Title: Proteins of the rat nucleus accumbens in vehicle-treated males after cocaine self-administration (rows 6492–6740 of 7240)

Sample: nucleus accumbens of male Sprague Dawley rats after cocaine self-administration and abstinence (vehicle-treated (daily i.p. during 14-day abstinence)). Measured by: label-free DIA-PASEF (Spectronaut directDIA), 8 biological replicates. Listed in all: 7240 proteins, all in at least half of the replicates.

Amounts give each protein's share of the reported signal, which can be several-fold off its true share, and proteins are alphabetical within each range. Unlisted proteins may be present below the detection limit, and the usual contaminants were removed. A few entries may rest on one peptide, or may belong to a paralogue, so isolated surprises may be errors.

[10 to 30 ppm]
AABR07028748.1 (glyceraldehyde-3-phosphate dehydrogenase (phosphorylating)); Abcg3l2 (ATP-binding cassette, subfamily G (WHITE), member 3-like 2); Abhd1 (Protein ABHD1); Acacb (acetyl-CoA carboxylase); Ace2 (Angiotensin-converting enzyme 2); Ajap1 (Adherens junction-associated protein 1); Alk (Tyrosine-protein kinase receptor); Ankh (ANKH inorganic pyrophosphate transport regulator); Ankrd29 (Ankyrin repeat domain 29); Ano8 (Anoctamin); Antxr1 (Anthrax toxin receptor 1); Arg1 (Arginase-1); Arhgef10l (Rho guanine nucleotide exchange factor 10 like); Arhgef28 (Rho guanine nucleotide exchange factor 28); Arhgef40 (Rho guanine nucleotide exchange factor 40).
Arid1a (AT-rich interaction domain 1A); Armc8 (Armadillo repeat-containing protein 8); Atf2 (Cyclic AMP-dependent transcription factor ATF-2); Atg13 (Autophagy related 13); Atp23 (Mitochondrial inner membrane protease ATP23); Atxn1 (Ataxin-1); B3galt6 (Hexosyltransferase); B3glct (Beta 3-glucosyltransferase); Bid (BH3-interacting domain death agonist); Bloc1s4 (Biogenesis of lysosomal organelles complex 1 subunit 4); Bltp3a (Bridge-like lipid transfer protein family member 3A); Btaf1 (B-TFIID TATA-box binding protein associated factor 1); C13h1orf21 (Similar to RIKEN cDNA 1700025G04 gene); C4bpa (C4b-binding protein alpha chain); C5h1orf50 (Similar to chromosome 1 open reading frame 50).
C5h8orf34 (RIKEN cDNA A830018L16 gene); C8h3orf18 (Similar to RIKEN cDNA 6430571L13 gene); Cblb (E3 ubiquitin-protein ligase CBL-B); Cbln2 (Cerebellin-2); Ccdc12 (Coiled-coil domain containing 12); Cdh12 (Cadherin 12); Cdk8 (Cyclin-dependent kinase 8); Cds1 (Phosphatidate cytidylyltransferase 1); Chadl (Chondroadherin-like); Chchd7 (Coiled-coil-helix-coiled-coil-helix domain-containing protein 7); Chst2 (Sulfotransferase); Cmip (C-Maf-inducing protein); Cnnm3 (Metal transporter); Cnot11 (CCR4-NOT transcription complex subunit 11); Cnot6l (poly(A)-specific ribonuclease).
Coa4 (Cytochrome c oxidase assembly factor 4 homolog); Cog5 (Conserved oligomeric Golgi complex subunit 5); Col4a6 (Collagen type IV alpha 6 chain); Colgalt1 (procollagen galactosyltransferase); Cox20 (Cytochrome c oxidase assembly protein COX20, mitochondrial); Creld2 (Protein disulfide isomerase Creld2); Crls1 (Cardiolipin synthase (CMP-forming)); Cul9 (Cullin 9); Dab2 (Disabled homolog 2); Dhrs4 (Dehydrogenase/reductase SDR family member 4); Dhtkd1 (2-oxoadipate dehydrogenase complex component E1); Dhx57 (DExH-box helicase 57); Dnajc27 (DnaJ homolog subfamily C member 27); Dner (Delta/notch-like EGF repeat containing); Dnttip2 (Deoxynucleotidyltransferase, terminal, interacting protein 2).
Dop1a (DOP1 leucine zipper like protein A); Dpf2 (Double PHD fingers 2); Dusp19 (Dual specificity phosphatase 19); Dym (Dymeclin); Dyrk1b (dual-specificity kinase); Ehbp1l1 (EH domain binding protein 1-like 1); Eif2d (Eukaryotic translation initiation factor 2D); ENSRNOG00000064457 (Cytochrome c oxidase assembly factor 5); ENSRNOG00000067128 (Peptidyl-prolyl cis-trans isomerase); ENSRNOG00000068655 (Tubulin/FtsZ GTPase domain-containing protein); ENSRNOG00000070933 (Ig-like domain-containing protein); Extl2 (Exostosin-like glycosyltransferase 2); F2 (Prothrombin); Fa2h (Fatty acid 2-hydroxylase); Fads3 (Fatty acid desaturase 3).
Fam13c (Family with sequence similarity 13, member C); Fat1 (FAT atypical cadherin 1); Fbll1 (Fibrillarin-like 1); Fbln5 (Fibulin-5); Fbxl15 (F-box/LRR-repeat protein 15); Fbxo22 (F-box protein 22); Fbxw11 (F-box and WD repeat domain containing 11); Fem1a (Protein fem-1 homolog A); Fhod3 (Formin homology 2 domain containing 3); Fkbpl (FK506-binding protein-like); Fmo1 (Flavin-containing monooxygenase 1); Fndc3a (Fibronectin type III domain containing 3a); Fpgt (Fucose-1-phosphate guanylyltransferase); Frmpd4 (FERM and PDZ domain containing 4); Gabpa (GA binding protein transcription factor subunit alpha).
Galnt13 (Polypeptide N-acetylgalactosaminyltransferase 13); Ghdc (GH3 domain containing); Git2 (ARF GTPase-activating protein GIT2); Gnpnat1 (Glucosamine 6-phosphate N-acetyltransferase); Gorab (RAB6-interacting golgin); Gpr155 (G protein-coupled receptor 155); Gpr26 (G-protein coupled receptor 26); Gramd2b (GRAM domain-containing protein 2B); Hcn4 (Potassium/sodium hyperpolarization-activated cyclic nucleotide-gated channel 4); Hdac3 (Histone deacetylase 3); Hexd (beta-N-acetylhexosaminidase); Hey2 (Hes-related family bHLH transcription factor with YRPW motif 2); Hmg20a (High mobility group protein 20A); Igfbp4 (Insulin-like growth factor-binding protein 4); Igfbp5 (Insulin-like growth factor-binding protein 5).
Il6st (Interleukin-6 receptor subunit beta); Ints6l (Integrator complex subunit 6 like); Irak1 (non-specific serine/threonine protein kinase); Isy1 (Pre-mRNA-splicing factor ISY1 homolog); Jund (Transcription factor JunD); Kcnd1 (Potassium voltage-gated channel subfamily D member 1); Kcnip1 (A-type potassium channel modulatory protein KCNIP1); Kcnn2 (Small conductance calcium-activated potassium channel protein 2); Kctd7 (BTB/POZ domain-containing protein KCTD7); Kdelr2 (ER lumen protein-retaining receptor 2); KIAA0319l (Dyslexia susceptibility 2-like); Lancl3 (LanC like family member 3); Lima1 (LIM domain and actin-binding protein 1); Lonp2 (Lon protease homolog 2, peroxisomal); Lrp11 (LDL receptor related protein 11).
Lurap1 (Leucine rich adaptor protein 1); Lyar (Cell growth-regulating nucleolar protein); Max (Protein max); Mcmbp (Mini-chromosome maintenance complex-binding protein); Mef2c (Myocyte-specific enhancer factor 2C); Mfap4 (Microfibril associated protein 4); Mgst1 (Microsomal glutathione S-transferase 1); Mindy1 (Ubiquitin carboxyl-terminal hydrolase MINDY-1); Mllt11 (Protein AF1q); Mocs2 (Molybdopterin synthase catalytic subunit); Mrc2 (C-type mannose receptor 2); Mrpl22 (Large ribosomal subunit protein uL22m); Mrpl34 (Large ribosomal subunit protein bL34m); Mrpl47 (Large ribosomal subunit protein uL29m); Mrps12 (Small ribosomal subunit protein uS12m).
Mtfmt (Methionyl-tRNA formyltransferase, mitochondrial); Mtpap (Mitochondrial poly(A) polymerase); Myorg (Myogenesis regulating glycosidase); Nap1l3 (Nucleosome assembly protein 1-like 3); Ncoa6 (Nuclear receptor coactivator 6); Ncor2 (Nuclear receptor co-repressor 2); Ndfip2 (Nedd4 family interacting protein 2); Neu4 (exo-alpha-sialidase); Nkrf (NFKB repressing factor); Nos3 (Nitric oxide synthase); Nyap1 (Neuronal tyrosine-phosphorylated phosphoinositide-3-kinase adaptor 1); Pak4 (non-specific serine/threonine protein kinase); Panx2 (Pannexin-2); Papss2 (3'-phosphoadenosine 5'-phosphosulfate synthase 2); Patj (InaD-like protein).
Paxx (PAXX, non-homologous end joining factor); Pcbp4 (Poly(rC) binding protein 4); Pcmtd1 (Protein-L-isoaspartate O-methyltransferase domain-containing protein 1); Pcnx3 (Pecanex-like protein); Pde3a (cGMP-inhibited 3',5'-cyclic phosphodiesterase 3A); Pdzd4 (PDZ domain containing 4); Phf2 (PHD finger protein 2); Plch1 (Phosphoinositide phospholipase C); Plekhg1 (Pleckstrin homology and RhoGEF domain containing G1); Plppr1 (Phospholipid phosphatase-related protein type 1); Plxdc2 (Plexin domain containing 2); Podxl2 (Podocalyxin-like 2); Poglut1 (Protein O-glucosyltransferase 1); Polr1d-ps1 (RNA polymerase I and III subunit D, pseudogene 1); Polr2a (DNA-directed RNA polymerase subunit).
Ppp4r1 (Serine/threonine-protein phosphatase 4 regulatory subunit 1); Prcp (Prolylcarboxypeptidase); Prkab1 (5'-AMP-activated protein kinase subunit beta-1); Prkcq (Protein kinase C theta type); Psme4 (Proteasome activator subunit 4); Ptp4a3 (Protein tyrosine phosphatase 4A3); Q66H24 (Uncharacterized protein C9orf40 homolog); Rab40b (Rab40b, member RAS oncogene family); Rapgefl1 (Rap guanine nucleotide exchange factor like 1); Rasip1 (Ras interacting protein 1); Raver1 (Ribonucleoprotein PTB-binding 1); Rbbp6 (RB binding protein 6, ubiquitin ligase); Rbm15 (RNA binding motif protein 15); Rbm27 (RNA binding motif protein 27); Rc3h2 (RING-type E3 ubiquitin transferase).
Retreg1 (Reticulophagy regulator 1); Rmdn2 (Regulator of microtubule dynamics protein 2); Rnf115 (RING-type E3 ubiquitin transferase); Rnf149 (Ring finger protein 149); Rpgr (Retinitis pigmentosa GTPase regulator); Rpia (ribose-5-phosphate isomerase); Rpp38 (Ribonuclease P/MRP 38 subunit (Human)); RT1-CE10 (RT1 class Ia, locus A1); Samd4b (Sterile alpha motif domain containing 4B); Samhd1 (Deoxynucleoside triphosphate triphosphohydrolase SAMHD1); Saraf (Store-operated calcium entry-associated regulatory factor); Scube1 (Signal peptide, CUB domain and EGF like domain containing 1); Senp2 (Sentrin-specific protease 2); Serpini1 (Neuroserpin); Sharpin (Sharpin).
Shf (Src homology 2 domain containing F); Skic2 (SKI2 subunit of superkiller complex); Slc17a5 (Sialin); Slc25a32 (Solute carrier family 25 member 32); Slc27a3 (long-chain-fatty-acid--CoA ligase); Slc29a2 (Equilibrative nucleoside transporter 2); Slc35e1 (Solute carrier family 35 member E1); Slc35f1 (Solute carrier family 35, member F1); Slc36a1 (Proton-coupled amino acid transporter 1); Slc38a7 (Sodium-coupled neutral amino acid transporter 7); Slc7a4 (Solute carrier family 7, member 4); Slitrk3 (SLIT and NTRK-like family, member 3); Snx19 (Sorting nexin 19); Spats2l (SPATS2-like protein); Spns1 (Protein spinster homolog 1).
Srd5a3 (Polyprenal reductase); Ssbp4 (Single stranded DNA binding protein 4); St7 (Suppressor of tumorigenicity 7 protein); Supt6h (Transcription elongation factor spt6); Tango6 (Transport and golgi organization 6 homolog); Tax1bp1 (Tax1-binding protein 1 homolog); Timmdc1 (Complex I assembly factor TIMMDC1, mitochondrial); Timp3 (Metalloproteinase inhibitor 3); Tmem117 (Transmembrane protein 117); Tmem14a (Transmembrane protein 14A); Tmem229a (Transmembrane protein 229A); Tmem47 (Transmembrane protein 47); Tmtc1 (dolichyl-phosphate-mannose--protein mannosyltransferase); Tnip1 (TNFAIP3 interacting protein 1); Tomm7 (Mitochondrial import receptor subunit TOM7 homolog).
Trak2 (Trafficking kinesin-binding protein 2); Trex1 (exodeoxyribonuclease III); Trir (Telomerase RNA component interacting RNase); Trmt1l (tRNA (guanine(27)-N(2))-dimethyltransferase); Trpm3 (Transient receptor potential cation channel, subfamily M, member 3); Tspan15 (Tetraspanin); Txnip (Thioredoxin-interacting protein); Ube2b (Ubiquitin-conjugating enzyme E2 B); Ube2e3 (E2 ubiquitin-conjugating enzyme); Ubxn2b (UBX domain-containing protein 2B); Ulk1 (non-specific serine/threonine protein kinase); Vom2r58 (Vomeronasal 2 receptor, 58); Vwa5b1 (von Willebrand factor A domain containing 5B1); Wdr81 (WD repeat-containing protein 81); Wdtc1 (WD and tetratricopeptide repeats 1).
Wsb2 (WD repeat and SOCS box-containing 2); Wwc3 (WWC family member 3); Wwox (WW domain-containing oxidoreductase); Xab2 (Pre-mRNA-splicing factor SYF1); Yipf6 (Protein YIPF6); Zbtb7a (Zinc finger and BTB domain containing 7a); Zc3h4 (Zinc finger CCCH-type containing 4); Zfp385a (Zinc finger protein 385A); Zgpat (Zinc finger CCCH-type with G patch domain-containing protein).